**Equus caballus TIPRL (TOR signaling pathway regulator)**

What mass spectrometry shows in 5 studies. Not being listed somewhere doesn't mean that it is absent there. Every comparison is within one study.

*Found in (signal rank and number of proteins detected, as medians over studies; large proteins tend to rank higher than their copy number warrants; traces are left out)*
right ventricle: rank 1600 of 4600 (1 study)
left ventricle: rank 1600 of 4500 (1 study)
right atrium: rank 1700 of 3900 (2 studies, 1500 to 1900)
left atrium: rank 1700 of 3100 (3 studies, 1500 to 1800)
myofibroblasts: rank 2300 of 3200 (1 study)
common digital extensor tendon: rank 2500 of 3800 (1 study)
superficial digital flexor tendon: rank 2800 of 4600 (1 study)